**At1g65560 Zinc-binding dehydrogenase family protein in Arabidopsis thaliana [AT1G65560]**

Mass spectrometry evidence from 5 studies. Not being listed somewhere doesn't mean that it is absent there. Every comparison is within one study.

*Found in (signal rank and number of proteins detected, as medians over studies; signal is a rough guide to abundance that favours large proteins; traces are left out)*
- leaf | no. 1700 of 4300 (1 study)
- seedling | no. 2700 of 5400 (2 studies, 1700 to 3700)
- seed | no. 4100 of 7800 (1 study)
- whole plant | no. 5700 of 10000 (1 study)